# MCRIP1 – Mapk-regulated corepressor-interacting protein 1 in Homo sapiens (entries 1 to 259 of 518)

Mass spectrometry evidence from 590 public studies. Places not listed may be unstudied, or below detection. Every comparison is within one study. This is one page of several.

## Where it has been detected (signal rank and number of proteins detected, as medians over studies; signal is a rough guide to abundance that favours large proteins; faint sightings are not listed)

• iPSC-derived midbrain progenitor cells [#670 of 6700 (1 study)]
• stem cell-derived islets [#680 of 4700 (1 study)]
• Flp-In 293 cells [#910 of 7700 (1 study)]
• telencephalic organoids [#920 of 5900 (1 study)]
• hESC-derived organoids [#1000 of 7200 (1 study)]
• melanoma tumor [#660 of 2700 (1 study)]
• VL-17A cells [#990 of 6100 (1 study)]
• NBL-S cells [#900 of 3900 (1 study)]
• BeWo b30 cells [#980 of 4000 (1 study)]
• leukemic stem/progenitor cells [#1400 of 7800 (1 study)]
• iPSC-derived dopaminergic neurons [#1500 of 8800 (1 study)]
• mobilized peripheral blood CD34+ cells [#1500 of 8300 (1 study)]
• SK-N-BE(2)-C cells [#1100 of 4700 (1 study)]
• placental villi [#950 of 3200 (1 study)]
• iPSC-derived midbrain dopaminergic neurons [#1400 of 6800 (2 studies, 1000 to 1800)]
• T-ALL cells [#1600 of 7500 (1 study)]
• NLF cells [#1200 of 3600 (1 study)]
• IMR-32 cells [#1100 of 3200 (1 study)]
• SK-OV-3 cells [#1100 of 2800 (4 studies, 230 to 2400)]
• neuroblastoma cells [#1300 of 3800 (1 study)]
• double-positive cells [#1600 of 5800 (1 study)]
• HEK293 Flp-In cells [#1900 of 8400 (1 study)]
• NT2 cells [#1700 of 6100 (2 studies, 1300 to 2000)]
• EA.hy926 cells [#1900 of 7900 (2 studies, 1600 to 2200)]
• neurons [#1600 of 5800 (1 study)]
• U-87 MG cells [#1900 of 7400 (3 studies, 1500 to 3200)]
• neural progenitor cells [#1800 of 6500 (4 studies, 1100 to 1900)]
• endothelial colony forming cells [#2000 of 8300 (1 study)]
• bone marrow mesenchymal progenitor cells [#1300 of 3500 (1 study)]
• QBI-293 cells [#1900 of 7000 (1 study)]
• cortical neurons [#1000 of 2200 (1 study)]
• KGN cells [#1500 of 4100 (3 studies, 1400 to 2800)]
• SU-DIPGXIII cells [#1200 of 2600 (1 study)]
• SKOV3-IP1 cells [#1800 of 6300 (1 study)]
• HMEC-1 cells [#1300 of 3300 (1 study)]
• hTERT RPE-1 cells [#2000 of 7100 (3 studies, 1900 to 4500)]
• AC16 cells [#1900 of 6500 (2 studies, 1800 to 2000)]
• dental pulp stem cells [#1600 of 4400 (1 study)]
• HL-60 cells [#1600 of 4600 (2 studies, 1400 to 1900)]
• H1299 cells [#2100 of 7300 (3 studies, 1800 to 3300)]
• brain organoids (Homo sapiens with Oropouche virus) [#1800 of 5200 (1 study)]
• motor cortex [#1400 of 3000 (1 study)]
• SH-SY5Y cells [#2100 of 7500 (12 studies, middle half 1500 to 3000)]
• HFF-1 cells [#2100 of 7200 (2 studies, 2000 to 2300)]
• cultured adipocytes [#1900 of 6000 (1 study)]
• LPS141 cells [#2000 of 6600 (1 study)]
• HUVEC [#2200 of 7500 (4 studies, 1900 to 2900)]
• BT40 cells [#1700 of 4600 (1 study)]
• DLD-1 cells [#2400 of 8900 (3 studies, 2100 to 4000)]
• ERα-CALUX cells [#1700 of 4700 (1 study)]
• EBC-1 cells [#1800 of 5000 (2 studies, 1500 to 2000)]
• HepG2 cells [#2300 of 7700 (11 studies, middle half 1900 to 3100)]
• cholangiocytes [#2200 of 7500 (1 study)]
• LX-2 cells [#2200 of 7300 (2 studies, 1900 to 2500)]
• skin fibroblasts [#1700 of 4500 (6 studies, 1200 to 2500)]
• dermal microvascular endothelial cells [#2100 of 6700 (2 studies, 1700 to 2600)]
• SUIT-2 cells [#1300 of 2500 (1 study)]
• MFM223 and MDA-MB-231 cells [#2200 of 6900 (1 study)]
• mesangial cells [#2200 of 6800 (1 study)]
• BE(2)-C cells [#1900 of 5400 (2 studies, 1500 to 2400)]
• kidney endothelial cells [#2400 of 8500 (1 study)]
• diffuse intrinsic pontine glioma cells [#1300 of 2600 (1 study)]
• HPDE cells [#1300 of 2500 (1 study)]
• HT-29 cells [#2500 of 9100 (3 studies, 2400 to 2900)]
• MAST109 cells [#2500 of 8700 (1 study)]
• lung endothelial cells [#2500 of 8500 (1 study)]
• SK-N-SH cells (Homo sapiens with Severe acute respiratory syndrome coronavirus 2) [#1800 of 4600 (1 study)]
• aortic smooth muscle cells [#1900 of 5300 (1 study)]
• ES-2 cells [#1900 of 4800 (1 study)]
• HUVEC-CS cells [#2100 of 5900 (1 study)]
• adipose-derived stem cells [#1500 of 3100 (1 study)]
• stem cell-derived cerebral organoids [#2000 of 5600 (1 study)]
• BJ-5ta cells [#2200 of 6400 (1 study)]
• HEK293 cells [#2300 of 6700 (26 studies, middle half 2000 to 2800)]
• PANC-1 cells [#2400 of 7200 (4 studies, 580 to 3300)]
• cardiac endothelial cells [#2600 of 8400 (1 study)]
• MD55A3 cells [#2400 of 7700 (1 study)]
• H9 embryonic stem cells [#1900 of 4600 (1 study)]
• LP-1 cells [#2500 of 8100 (1 study)]
• brain endothelial cells [#2600 of 8500 (1 study)]
• OPM-2 cells [#2500 of 8100 (1 study)]
• liver endothelial cells [#2600 of 8400 (1 study)]
• Jurkat cells [#2300 of 6300 (16 studies, middle half 1700 to 2900)]
• induced neurons [#2300 of 6700 (4 studies, 2100 to 3100)]
• SupT1 cells [#1400 of 2300 (1 study)]
• fibroblasts [#2200 of 6000 (4 studies, 1400 to 4700)]
• astrocytes [#1800 of 4000 (3 studies, 1500 to 3600)]
• synovial fibroblasts [#1800 of 4100 (2 studies, 760 to 2900)]
• NB1 cells [#2600 of 8300 (2 studies, 1300 to 4000)]
• blood outgrowth endothelial cells [#2600 of 8300 (1 study)]
• HEK293T cells [#2300 of 6200 (27 studies, middle half 1700 to 3200)]
• HEK293T cells (Homo sapiens with Severe acute respiratory syndrome coronavirus 2) [#2100 of 5200 (1 study)]
• kidney organoids [#1800 of 3800 (2 studies, 1200 to 2400)]
• aortic endothelial cells [#2300 of 6100 (2 studies, 2000 to 2600)]
• JHOC-5 cells [#2500 of 6900 (2 studies, 2000 to 2900)]
• mammary xenograft tumor (Homo sapiens with Mus musculus) [#2700 of 8100 (1 study)]
• SK-N-BE(2) cells [#2400 of 6600 (2 studies)]
• monocytes [#1800 of 3400 (2 studies, 1500 to 2000)]
• A549-ACE2 cells (Homo sapiens with Severe acute respiratory syndrome-related coronavirus) [#2300 of 5700 (1 study)]
• Mast97 cells [#2800 of 8700 (1 study)]
• induced pluripotent stem cells [#2700 of 7700 (13 studies, middle half 2200 to 3500)]
• UT-7 cells [#2300 of 5900 (1 study)]
• medulloblastoma tumor [#2800 of 8300 (1 study)]
• HK-2 cells (Homo sapiens with Severe acute respiratory syndrome coronavirus 2) [#2000 of 4300 (1 study)]
• myoblasts (Homo sapiens with Zika virus) [#1700 of 3300 (1 study)]
• MDA-MB-415 cells [#1900 of 4000 (1 study)]
• myoblasts [#1800 of 3400 (1 study)]
• differentiated neural progenitor cells [#2400 of 5900 (1 study)]
• coronary artery endothelial cells [#2200 of 4700 (3 studies, 1700 to 2400)]
• SK-N-SH cells (Homo sapiens with Japanese encephalitis virus) [#1800 of 3200 (1 study)]
• iPSC-derived neurons [#2600 of 6600 (3 studies, 2100 to 5300)]
• A2780 cells [#2500 of 6100 (4 studies, 1100 to 3300)]
• BT-549 cells [#2700 of 7200 (2 studies, 2300 to 3200)]
• trophectoderm-like cells [#3000 of 8600 (1 study)]
• MRC-5 cells [#1900 of 3500 (1 study)]
• mesenchymal stem cells [#2700 of 6900 (2 studies, 2600 to 2700)]
• cerebral organoids [#2600 of 6500 (6 studies, 920 to 3200)]
• dermal fibroblasts [#2400 of 5300 (6 studies, 1800 to 3600)]
• prostate cancer cells [#3200 of 9600 (1 study)]
• Huh7 xenograft tumor (Homo sapiens with Mus musculus) [#2200 of 4400 (1 study)]
• lentoid bodies [#3100 of 8700 (1 study)]
• iPSC-derived astrocytes (Homo sapiens with JC polyomavirus) [#2900 of 7600 (1 study)]
• ovarian tumor [#2800 of 7300 (3 studies, 2800 to 3800)]
• iPS cells [#2700 of 6700 (2 studies, 2200 to 3200)]
• DKFZ-BT40 cells [#2500 of 5600 (1 study)]
• SK-N-SH cells [#1900 of 3300 (1 study)]
• lymphoma cell lines [#3200 of 9100 (1 study)]
• MCF-7 cells [#2800 of 6900 (13 studies, middle half 2300 to 3700)]
• NCI-H2030 cells [#2600 of 6200 (1 study)]
• SK-N-SH cells (Homo sapiens with West Nile virus) [#1900 of 3200 (1 study)]
• AC16 cells (Homo sapiens with Severe acute respiratory syndrome coronavirus 2) [#2200 of 4400 (1 study)]
• KARPAS-45 cells [#2000 of 3400 (1 study)]
• ALL-SIL cells [#2000 of 3300 (1 study)]
• brain microvascular endothelial cells [#2400 of 5100 (4 studies, 1500 to 2600)]
• iPSC-derived podocytes [#2000 of 3400 (1 study)]
• medulloblastoma [#3000 of 7700 (2 studies, 2700 to 3300)]
• glioblastoma tumor [#1900 of 3100 (1 study)]
• HGEK-16 gingival keratinocytes (Homo sapiens with Aggregatibacter aphrophilus with Aggregatibacter actinomycetemcomitans) [#2000 of 3300 (1 study)]
• iPSC-derived myoblasts [#2600 of 5700 (1 study)]
• KG-1a cells [#2700 of 6000 (1 study)]
• meibomian gland carcinoma cells [#2100 of 3800 (1 study)]
• SNU-423 cells [#2800 of 6600 (1 study)]
• lung adenocarcinoma cells [#2900 of 7100 (2 studies, 2000 to 3900)]
• Merkel cell carcinoma xenograft tumor (Homo sapiens with Mus musculus) [#3600 of 11000 (1 study)]
• foreskin fibroblasts [#2500 of 4900 (2 studies, 1200 to 3700)]
• embryonic stem cells [#3000 of 7200 (5 studies, 1200 to 5100)]
• HGEK-16 gingival keratinocytes (Homo sapiens with Aggregatibacter aphrophilus) [#2000 of 3300 (1 study)]
• iPSC-derived cardiomyocyte differentiation culture [#2300 of 4400 (1 study)]
• pluripotent stem cell-derived neurons [#2200 of 4100 (1 study)]
• HPB-ALL cells [#2000 of 3200 (1 study)]
• U2OS cells [#2800 of 6500 (14 studies, middle half 2000 to 3200)]
• RS4;11 cells [#2700 of 5800 (1 study)]
• MDA-MB-231-LM2 cells [#2600 of 5600 (1 study)]
• entorhinal cortex [#2500 of 4800 (1 study)]
• SNU-C5 cells [#3200 of 8000 (1 study)]
• colon cancer cells [#2800 of 6100 (1 study)]
• fibroblasts (Homo sapiens with human cytomegalovirus) [#2900 of 6600 (1 study)]
• SKM-1 cells [#2800 of 6000 (1 study)]
• SNU-C5 cells (Homo sapiens with Escherichia coli) [#3400 of 9100 (1 study)]
• HEL cells [#2700 of 5500 (1 study)]
• NT2-D1 cells [#2500 of 4800 (1 study)]
• CD4+CCR6+ T cells [#2500 of 5000 (1 study)]
• 293T cells (Homo sapiens with Severe acute respiratory syndrome coronavirus 2) [#3100 of 7600 (1 study)]
• OCI-Ly1 cells [#3200 of 7900 (1 study)]
• BT-20 cells [#2300 of 4000 (1 study)]
• pericytes (Homo sapiens with Severe acute respiratory syndrome coronavirus 2) [#2900 of 6500 (1 study)]
• HGEK-16 gingival keratinocytes [#2000 of 3100 (1 study)]
• SD-1 cells [#2700 of 5700 (1 study)]
• MEG-01 cells [#3100 of 7300 (2 studies, 2500 to 3700)]
• 293T cells [#3200 of 7600 (1 study)]
• HCC1937 cells [#2300 of 4100 (1 study)]
• T24 cells [#3200 of 7700 (2 studies, 3000 to 3400)]
• MDA-MB-231 cells [#2700 of 5700 (16 studies, middle half 2400 to 3200)]
• Ramos cells [#3000 of 6600 (3 studies, 2200 to 3400)]
• RPE-1 cells [#2500 of 4600 (1 study)]
• HEL92.1.7 cells [#2800 of 5800 (1 study)]
• coronary artery smooth muscle cells [#2100 of 3400 (1 study)]
• ME-1 cells [#2800 of 5800 (1 study)]
• PL-21 cells [#2800 of 5700 (1 study)]
• U937 cells [#3000 of 6400 (3 studies, 2600 to 3200)]
• 143B cells [#2500 of 4500 (1 study)]
• HSMM-C3 cells [#2400 of 4100 (1 study)]
• bone marrow mesenchymal stromal cells [#2800 of 5800 (1 study)]
• SK-MEL-2 cells [#3000 of 6600 (1 study)]
• HPNE cells [#2600 of 4900 (1 study)]
• BT-474 cells [#2900 of 6100 (3 studies, 2200 to 3400)]
• colon organoids [#3200 of 7500 (1 study)]
• white matter [#2200 of 3600 (1 study)]
• melanoma [#3200 of 7300 (3 studies, 1700 to 4300)]
• HT-1080 cells [#3100 of 6900 (2 studies, 2200 to 4100)]
• NCI-H23 cells [#2900 of 6100 (2 studies, 2500 to 3400)]
• brainstem organoids [#2100 of 3000 (1 study)]
• CD34+ hematopoietic stem/progenitor cells [#3100 of 7000 (1 study)]
• hippocampus [#2400 of 4100 (2 studies, 2100 to 2700)]
• HGEK-16 gingival keratinocytes (Homo sapiens with Aggregatibacter actinomycetemcomitans) [#2200 of 3300 (1 study)]
• SK-MEL-147 cells [#3400 of 8000 (1 study)]
• KCNR cells [#3500 of 8700 (1 study)]
• MEL202 R625G-DEG cells [#3400 of 7900 (1 study)]
• A549-ACE2 cells (Homo sapiens with Severe acute respiratory syndrome coronavirus 2) [#2800 of 5400 (2 studies, 2200 to 3300)]
• T-REx-293 cells [#3200 of 7100 (2 studies, 2500 to 3900)]
• NB4 cells [#2900 of 6000 (1 study)]
• UM-UC-3 cells [#2700 of 5200 (1 study)]
• pancreas [#3000 of 6200 (3 studies, 2200 to 3700)]
• ABC-1 cells [#2200 of 3300 (1 study)]
• MOLT-4 cells [#2900 of 5600 (2 studies, 2500 to 3200)]
• iPSC-derived neural cells [#3500 of 8300 (1 study)]
• iPSC-derived retinal pigment epithelium [#3300 of 7600 (1 study)]
• pericytes (Homo sapiens with Human immunodeficiency virus 1 with Severe acute respiratory syndrome coronavirus 2) [#3100 of 6500 (1 study)]
• occipital cortex [#2400 of 3800 (1 study)]
• SK-N-BE(2) cells (Homo sapiens with Human alphaherpesvirus 3) [#2900 of 5600 (1 study)]
• HFFF2 cells [#3200 of 6700 (1 study)]
• P12-ICHIKAWA cells [#2200 of 3300 (1 study)]
• H441 cells [#3400 of 7700 (2 studies, 2700 to 4100)]
• A375 cells [#3100 of 6500 (8 studies, middle half 2700 to 3600)]
• pancreatic islets [#2800 of 5200 (2 studies, 2200 to 3400)]
• CD3+ T cells [#2200 of 3100 (1 study)]
• Kasumi-1 cells [#2600 of 4500 (3 studies, 2500 to 2800)]
• frontal cortex [#2500 of 4100 (3 studies, 2400 to 4700)]
• iPSC-derived cardiomyocytes [#3100 of 6400 (4 studies, 2100 to 3700)]
• HEK293A cells [#2600 of 4400 (1 study)]
• CCRF-CEM cells [#2400 of 3600 (1 study)]
• A549-hACE2 cells [#3200 of 6700 (1 study)]
• PEER cells [#2300 of 3400 (1 study)]
• BLM cells [#3500 of 7700 (1 study)]
• NIH:OVCAR-3 cells [#2800 of 4900 (1 study)]
• breast tumor [#2500 of 4000 (2 studies, 1800 to 3300)]
• lung microvascular endothelial cells [#2700 of 4600 (1 study)]
• NCI-H660 cells [#3800 of 9500 (1 study)]
• PC-3 cells [#3400 of 7500 (5 studies, 2100 to 3900)]
• ECRF24 cells [#2300 of 3300 (1 study)]
• cardiac fibroblasts [#2500 of 3900 (1 study)]
• pancreatic cancer cell lines [#2300 of 3500 (1 study)]
• SET-2 cells [#3100 of 5900 (1 study)]
• pancreatic neuroendocrine neoplasm [#3300 of 7000 (1 study)]
• Caco-2 cells [#3400 of 7400 (1 study)]
• Huh7 cells [#3500 of 7600 (5 studies, 2500 to 4400)]
• Flp-In T-REx 293 cells [#3700 of 8300 (1 study)]
• A549-hACE2 cells (Homo sapiens with Severe acute respiratory syndrome coronavirus 2) [#3300 of 6700 (1 study)]
• JeKo-1 cells [#3000 of 5500 (1 study)]
• A549-ACE2 cells [#3000 of 5400 (2 studies, 2500 to 3400)]
• A375R cells [#3000 of 5600 (1 study)]
• teratoma [#2400 of 3400 (1 study)]
• MM.1S cells [#3400 of 6900 (4 studies, 2800 to 5600)]
• peripheral blood mononuclear cells [#3200 of 6300 (3 studies, 2600 to 3400)]
• patient-derived glioblastoma cells [#2600 of 4100 (1 study)]
• TT cells [#3700 of 8100 (1 study)]
• U251 cells [#3100 of 5700 (2 studies, 2400 to 3800)]
• lung [#4000 of 9800 (2 studies, 3500 to 4600)]
• THP-1 macrophages [#3000 of 5500 (5 studies, 1000 to 3700)]
• A549 cells [#3400 of 7100 (18 studies, middle half 2900 to 4000)]
• premotor cortex [#2500 of 3700 (1 study)]
• granulosa cells [#3100 of 5700 (1 study)]
• cortical organoids [#3100 of 5500 (2 studies, 2300 to 3800)]
• umbilical vein endothelial cells [#3200 of 5900 (3 studies, 2000 to 3600)]
• HFFF-TERT fibroblasts (Homo sapiens with Human betaherpesvirus 5) [#3500 of 7000 (2 studies, 2500 to 4500)]
• luminal progenitor cells [#3200 of 5800 (1 study)]
• HAP1 cells [#3600 of 7400 (6 studies, 1600 to 4900)]
• skin organoid epidermis [#3500 of 7100 (1 study)]
• RPTEC/TERT1 cells [#2600 of 4000 (1 study)]